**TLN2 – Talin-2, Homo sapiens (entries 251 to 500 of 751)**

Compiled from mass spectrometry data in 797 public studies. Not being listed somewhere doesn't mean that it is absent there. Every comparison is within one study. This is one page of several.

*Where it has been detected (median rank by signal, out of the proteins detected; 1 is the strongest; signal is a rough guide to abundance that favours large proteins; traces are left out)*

- bone marrow mesenchymal stem cells [#1600 of 5500 (2 studies, 1400 to 1900)]
- LPS141 cells [#1800 of 6600 (1 study)]
- ML-2 cells [#1700 of 5800 (1 study)]
- A431 cells [#2000 of 7900 (1 study)]
- urinary bladder [#1500 of 4600 (1 study)]
- H9 embryonic stem cells [#1500 of 4600 (1 study)]
- exocrine pancreas [#1700 of 5800 (2 studies, 780 to 2600)]
- OCI-AML5 cells [#1700 of 5900 (1 study)]
- HLE-B3 cells [#1500 of 4600 (1 study)]
- high-grade glioma [#1300 of 3500 (2 studies, 1200 to 1400)]
- PLB-985 cells [#1700 of 5900 (1 study)]
- medulloblastoma tumor [#2000 of 8300 (1 study)]
- colon organoids [#1700 of 5400 (2 studies, 1000 to 2300)]
- blood neutrophils [#1500 of 4400 (2 studies, 980 to 2000)]
- CHLA-266 cells [#1200 of 2700 (1 study)]
- cerebellar cortex [#870 of 1500 (1 study)]
- glioblastoma stem cells [#1300 of 3400 (1 study)]
- transplanted colon organoids [#1600 of 4700 (1 study)]
- KGN cells [#1500 of 4100 (3 studies, 1400 to 2400)]
- skull [#1500 of 4200 (2 studies, 1100 to 1800)]
- N/TERT-1 keratinocytes [#1900 of 6900 (1 study)]
- breast tumor [#1600 of 4700 (4 studies, 920 to 2200)]
- pericytes [#1900 of 6500 (1 study)]
- NT2-D1 cells [#1600 of 4800 (1 study)]
- podocytes [#1100 of 2400 (1 study)]
- RH36 cells [#1500 of 4300 (1 study)]
- BLM cells [#2000 of 7700 (1 study)]
- luminal progenitor cells [#1800 of 5800 (1 study)]
- U937 cells [#1700 of 5400 (6 studies, 450 to 3900)]
- HCT116 cells [#1900 of 6700 (11 studies, middle half 1500 to 3500)]
- U2OS cells [#2000 of 7000 (10 studies, middle half 1400 to 2600)]
- QBI-293 cells [#2000 of 7000 (1 study)]
- cardiac microtissue [#1400 of 3300 (1 study)]
- SNU-423 cells [#1900 of 6600 (1 study)]
- LM2 cells [#2000 of 7400 (1 study)]
- trophectoderm-like cells [#2200 of 8600 (1 study)]
- tonsil [#1400 of 3600 (2 studies, 750 to 2100)]
- type 1 skeletal muscle fibers [#1000 of 1900 (1 study)]
- hCMEC/D3 cells [#1800 of 5500 (2 studies, 1200 to 2300)]
- pancreatic stroma [#1100 of 2000 (1 study)]
- ileum [#1400 of 3500 (1 study)]
- peripheral blood mononuclear cells [#1900 of 6100 (2 studies, 1200 to 2500)]
- cerebral organoids [#1800 of 5700 (8 studies, middle half 1200 to 2400)]
- DAOY cells [#1800 of 5900 (2 studies, 1500 to 2200)]
- OCI-AML3 cells [#1900 of 6000 (1 study)]
- teratoma [#1400 of 3400 (1 study)]
- skeletal muscle fibers [#1200 of 2400 (5 studies, 740 to 1400)]
- U251 cells [#1800 of 5400 (3 studies, 1100 to 3900)]
- right ventricle myocardium [#1200 of 2600 (1 study)]
- MDA-MB-231 cells [#1800 of 5800 (20 studies, middle half 1300 to 2700)]
- KG-1 cells [#1900 of 6000 (1 study)]
- KMS-34 cells [#1700 of 4700 (1 study)]
- naive pluripotent stem cells [#1600 of 4300 (1 study)]
- colon [#1600 of 4400 (7 studies, 230 to 2200)]
- NCI-H292 cells [#1900 of 6000 (1 study)]
- thyroid gland [#1600 of 4100 (2 studies, 1400 to 1800)]
- ME-1 cells [#1900 of 5800 (1 study)]
- SET-2 cells [#1900 of 5900 (1 study)]
- myoblasts (Homo sapiens with Zika virus) [#1400 of 3300 (1 study)]
- OCI-AML2 cells [#1900 of 6100 (1 study)]
- femoral artery [#1500 of 3600 (1 study)]
- Mono-Mac-6 cells [#1900 of 6000 (1 study)]
- exocrine pancreas parenchyma [#1900 of 5900 (1 study)]
- umbilical vein endothelial cells [#1200 of 2200 (2 studies, 400 to 1900)]
- DKFZ-BT66 cells [#1900 of 5700 (1 study)]
- BE(2)-C cells [#1900 of 5400 (2 studies, 1600 to 2100)]
- NB4 cells [#2000 of 6000 (1 study)]
- HFF-1 cells (Homo sapiens with Human betaherpesvirus 5) [#1800 of 5100 (1 study)]
- blood [#1100 of 2000 (2 studies, 160 to 2100)]
- proximal tubular epithelial cells [#2000 of 6400 (1 study)]
- induced hepatocytes [#2000 of 5900 (1 study)]
- pericytes (Homo sapiens with Human immunodeficiency virus 1 with Severe acute respiratory syndrome coronavirus 2) [#2100 of 6500 (1 study)]
- PL-21 cells [#1900 of 5700 (1 study)]
- K029A cells [#2100 of 6600 (1 study)]
- aortic smooth muscle cells [#1900 of 5300 (1 study)]
- myoblasts [#1500 of 3400 (1 study)]
- SKM-1 cells [#2000 of 6000 (1 study)]
- MCF7 cells [#2200 of 6900 (13 studies, middle half 1600 to 3300)]
- mural thrombus [#1100 of 1700 (1 study)]
- type 2 skeletal muscle fibers [#1200 of 1900 (1 study)]
- HK-2 cells (Homo sapiens with Severe acute respiratory syndrome coronavirus 2) [#1800 of 4300 (1 study)]
- NCH82 cells [#1400 of 2600 (1 study)]
- pancreatic stellate cells [#1700 of 4200 (1 study)]
- intermediate monocytes [#1700 of 4100 (1 study)]
- colon goblet cells [#2200 of 6800 (1 study)]
- Merkel cell carcinoma xenograft tumor (Homo sapiens with Mus musculus) [#2800 of 11000 (1 study)]
- choroid plexus organoids [#2200 of 6300 (1 study)]
- stem cell-derived islets [#1900 of 4700 (1 study)]
- aortic valve [#1700 of 3800 (1 study)]
- pericytes (Homo sapiens with Severe acute respiratory syndrome coronavirus 2) [#2200 of 6500 (1 study)]
- myotubes [#1900 of 4800 (1 study)]
- H1299 cells [#2400 of 7500 (2 studies, 1200 to 3600)]
- coronary artery smooth muscle cells [#1700 of 3600 (2 studies, 1200 to 2100)]
- COR-L24 cells [#2600 of 8500 (1 study)]
- iPSC-derived dopaminergic neurons [#2600 of 8800 (1 study)]
- lymph node [#1200 of 2000 (1 study)]
- iPSC-derived neurons [#2300 of 6800 (6 studies, 720 to 3000)]
- HEK293T cells [#2400 of 7100 (18 studies, middle half 1800 to 3600)]
- MM6 cells [#2100 of 5900 (1 study)]
- vertebra [#2100 of 5700 (1 study)]
- SW1990 cells [#2300 of 7000 (1 study)]
- HepaRG cells [#1300 of 2200 (1 study)]
- SK-N-SH cells [#1600 of 3300 (1 study)]
- A549 cells [#2400 of 7200 (17 studies, middle half 1200 to 4100)]
- soleus muscle [#1900 of 4700 (2 studies, 1100 to 2800)]
- liver [#2000 of 4800 (10 studies, middle half 980 to 3200)]
- HepG2 cells [#2500 of 7400 (14 studies, middle half 1700 to 2900)]
- iPSC-derived myoblasts [#2200 of 5700 (1 study)]
- A549 cells (Homo sapiens with Influenza A virus) [#2700 of 8800 (2 studies, 1400 to 4100)]
- olfactory mucosa [#1700 of 3300 (1 study)]
- WI-38 cells [#1500 of 2500 (1 study)]
- iPSC-derived macrophages [#2400 of 6400 (2 studies, 1800 to 2900)]
- SK-N-SH cells (Homo sapiens with Japanese encephalitis virus) [#1700 of 3200 (1 study)]
- epithelium overlying fibroblastic foci [#1500 of 2500 (1 study)]
- SW480 cells [#2400 of 6500 (3 studies, 1100 to 3100)]
- lung [#1700 of 3200 (8 studies, middle half 610 to 2200)]
- HEL cells [#2200 of 5500 (1 study)]
- MOLM-13 cells [#2600 of 7600 (2 studies, 2400 to 2800)]
- pancreatic islets [#2300 of 5800 (2 studies, 730 to 3800)]
- induced pluripotent stem cells [#2600 of 7800 (11 studies, middle half 1900 to 3500)]
- ventricular zone [#1500 of 2600 (1 study)]
- LX-2 cells [#2600 of 7300 (2 studies, 2000 to 3100)]
- intestine [#1500 of 2600 (1 study)]
- AC16 cells (Homo sapiens with Severe acute respiratory syndrome coronavirus 2) [#2000 of 4400 (1 study)]
- differentiated neurons [#1700 of 3200 (1 study)]
- stem cell-derived cerebral organoids [#2200 of 5600 (1 study)]
- SW1710 cells [#1500 of 2500 (1 study)]
- SUM159PT cells [#2400 of 6400 (2 studies, 1900 to 2900)]
- Calu-3 cells [#2600 of 7400 (1 study)]
- SK-MEL-28 cells [#3200 of 11000 (1 study)]
- Huh7 cells [#2800 of 8200 (5 studies, 1400 to 4800)]
- LGG275 astrocytoma cells [#2200 of 5300 (1 study)]
- low-grade serous ovarian carcinoma cell lines [#2300 of 5500 (1 study)]
- cytotrophoblast progenitor cells [#1700 of 2900 (1 study)]
- spleen [#1800 of 3200 (1 study)]
- MDA-MB-468 cells [#2500 of 6700 (3 studies, 2500 to 3300)]
- kidney [#1900 of 3900 (5 studies, 880 to 2000)]
- T2 cells [#2100 of 4700 (1 study)]
- JHOC-5 cells [#2600 of 6900 (2 studies, 1600 to 3600)]
- SK-N-SH cells (Homo sapiens with West Nile virus) [#1800 of 3200 (1 study)]
- Kasumi-1 cells [#2200 of 5000 (2 studies, 2000 to 2400)]
- DLD-1 cells [#2800 of 7800 (4 studies, 1100 to 3400)]
- GAMG cells [#2600 of 7000 (2 studies, 2300 to 2900)]
- bronchial epithelial cells [#1900 of 3700 (1 study)]
- SW620 cells [#2700 of 7200 (2 studies, 2600 to 2800)]
- BT40 cells [#2200 of 4600 (1 study)]
- KG-1a cells [#2500 of 6000 (1 study)]
- neutrophils [#1600 of 2500 (1 study)]
- pelvis [#2400 of 5400 (1 study)]
- cancer cell lines [#2700 of 6900 (2 studies, 950 to 4400)]
- NBL-S cells [#2000 of 3900 (1 study)]
- lung tumor [#2500 of 5800 (2 studies, 680 to 4300)]
- germinal vesicle oocytes [#2500 of 6000 (1 study)]
- pelvis bone marrow [#2400 of 5500 (1 study)]
- prostate [#1600 of 2500 (3 studies, 380 to 2200)]
- MOLT-4 cells [#2600 of 6100 (1 study)]
- BxPC-3 cells [#1900 of 3400 (2 studies)]
- 2-cell embryo [#2600 of 6100 (1 study)]
- SKOV3-IP1 cells [#2600 of 6300 (1 study)]
- A673 cells [#2600 of 6300 (1 study)]
- VCaP cells [#2800 of 7100 (1 study)]
- adipose-derived stem cells [#1800 of 3100 (1 study)]
- PEO1 cells [#2600 of 6300 (1 study)]
- THP-1 cells (Homo sapiens with Mycobacterium marinum) [#1800 of 3100 (1 study)]
- kidney organoids [#2100 of 3800 (2 studies, 1900 to 2200)]
- intestinal epithelial cell monolayers [#2500 of 5500 (1 study)]
- hepatic stellate cells [#2700 of 6400 (1 study)]
- iPS cells [#2800 of 7100 (2 studies, 2700 to 3000)]
- cultured cancer cells [#3100 of 8300 (1 study)]
- OVCAR-3 cells [#3200 of 8700 (2 studies, 2800 to 3500)]
- enteroids [#2700 of 6300 (1 study)]
- U-87 MG cells [#3100 of 7900 (2 studies, 2100 to 4000)]
- SCC13 cells [#2300 of 4400 (1 study)]
- SK-OV-3 cells [#2300 of 4400 (2 studies, 1900 to 2700)]
- A549-hACE2 cells (Homo sapiens with Severe acute respiratory syndrome coronavirus 2) [#2800 of 6700 (1 study)]
- BT-20 cells [#3200 of 8100 (1 study)]
- A549-hACE2 cells [#2900 of 6700 (1 study)]
- colorectal cancer organoids [#2800 of 6300 (2 studies, 2300 to 3400)]
- colorectal tumor [#2800 of 6100 (3 studies, 1700 to 3700)]
- mammary epithelial and breast cancer cell lines [#2400 of 4300 (1 study)]
- lung adenocarcinoma cells [#3000 of 7100 (2 studies, 2300 to 3800)]
- HEK293 cells [#3100 of 7100 (15 studies, middle half 2000 to 3800)]
- colon cancer cells [#2800 of 6100 (1 study)]
- frontal lobe [#2000 of 2900 (1 study)]
- RPMI-8226 cells [#2900 of 6200 (2 studies, 2500 to 3300)]
- LS174T cells [#2500 of 4700 (2 studies, 2000 to 3000)]
- Huh7 cells (Homo sapiens with Severe acute respiratory syndrome coronavirus 2) [#2800 of 5900 (2 studies, 1200 to 4500)]
- NALM-6 cells [#3400 of 8100 (1 study)]
- H4 cells [#2700 of 5100 (1 study)]
- patient-derived tumoroids [#3000 of 6600 (1 study)]
- KYSE-270 cells [#3400 of 8300 (1 study)]
- A-498 cells [#3200 of 7400 (1 study)]
- RCC4 cells [#3000 of 6300 (1 study)]
- SK-N-BE(2) cells [#3100 of 6600 (2 studies, 2800 to 3300)]
- brainstem organoids [#2100 of 3000 (1 study)]
- vertebra bone marrow [#2800 of 5400 (1 study)]
- UPMD2 cells [#2100 of 3200 (1 study)]
- OV231 cells [#3200 of 7200 (1 study)]
- PeTa cells [#2300 of 3700 (1 study)]
- THP-1 cells [#3000 of 6100 (5 studies, 1700 to 4200)]
- brain organoids (Homo sapiens with Oropouche virus) [#2800 of 5200 (1 study)]
- BT-474 cells [#3000 of 5800 (4 studies, 1100 to 3500)]
- T cells [#2500 of 3900 (2 studies, 1900 to 3000)]
- bladder cancer cell lines [#2800 of 4900 (1 study)]
- RC-K8 cells [#3500 of 7800 (1 study)]
- A2780 cells [#3500 of 7600 (2 studies, 3100 to 4000)]
- MDA-MB-231-LM2 cells [#3000 of 5600 (1 study)]
- HaCaT cells [#3700 of 8400 (3 studies, 1200 to 5000)]
- hepatocytes [#2800 of 4700 (2 studies, 2200 to 3400)]
- MV4-11 cells [#3600 of 7700 (2 studies, 1500 to 5600)]
- NCI-H929 cells [#3800 of 8500 (1 study)]
- U1 cells (Homo sapiens with Human immunodeficiency virus 1) [#3300 of 6400 (1 study)]
- monocyte-derived mature dendritic cells (Homo sapiens with Human alphaherpesvirus 2) [#2600 of 3800 (1 study)]
- mature monocyte-derived dendritic cells [#2600 of 3800 (1 study)]
- KURAMOCHI cells [#3000 of 5100 (1 study)]
- A549 cells (Homo sapiens with Human adenovirus C serotype 5) [#3100 of 5600 (1 study)]
- OVCAR-8 cells [#3400 of 6600 (1 study)]
- A549 cells (Homo sapiens with Influenza B virus) [#3100 of 5300 (1 study)]
- MCF10A cells [#3600 of 7200 (3 studies, 1300 to 4400)]
- KBM-7 cells [#3700 of 7500 (1 study)]
- EOL-1 cells [#3300 of 5900 (1 study)]
- neural progenitor cells [#3700 of 7300 (3 studies, 2800 to 4000)]
- Calu-3 cells (Homo sapiens with Severe acute respiratory syndrome coronavirus 2) [#3700 of 7400 (2 studies, 2600 to 4800)]
- blastocyst [#3300 of 5800 (1 study)]
- KM12SM cells [#3600 of 6700 (1 study)]
- NCI-H1568 cells [#3800 of 7200 (1 study)]
- NCI-H2030 cells [#3600 of 6200 (1 study)]
- SK-N-BE(2)-C cells [#3100 of 4700 (1 study)]
- skin tumor [#3700 of 6500 (1 study)]
- tumor pericytes [#3400 of 5600 (1 study)]
- telencephalic organoids [#3600 of 5900 (1 study)]
- liver metastasis [#3900 of 7000 (1 study)]
- head and neck squamous cell carcinoma tumor [#4500 of 9200 (1 study)]
- VL-17A cells [#3700 of 6100 (1 study)]
- granulosa cells [#3200 of 4600 (1 study)]
- SK-N-BE(2) cells (Homo sapiens with Human alphaherpesvirus 3) [#3600 of 5600 (1 study)]
- PNT1A cells [#3500 of 5300 (1 study)]
- MCF7 and T47D cells [#4200 of 7400 (1 study)]
- SK-BR-3 cells [#3600 of 5600 (1 study)]
- neurons [#3700 of 5800 (1 study)]
- SK-MEL-2 cells [#4000 of 6600 (1 study)]
- MFM223 and MDA-MB-231 cells [#4200 of 6900 (1 study)]
- HUVEC-CS cells [#3900 of 5900 (1 study)]
- 293T cells [#4400 of 7600 (1 study)]
- OV81.2 cells [#4400 of 7200 (1 study)]
- peripheral blood leukemia cells [#3800 of 5500 (1 study)]
- 293T cells (Homo sapiens with Severe acute respiratory syndrome coronavirus 2) [#4500 of 7600 (1 study)]
- OECM-1 cells [#4200 of 6700 (1 study)]
- pluripotent stem cells [#3900 of 5600 (1 study)]
- PC-3 cells [#4500 of 7500 (4 studies, 3000 to 5200)]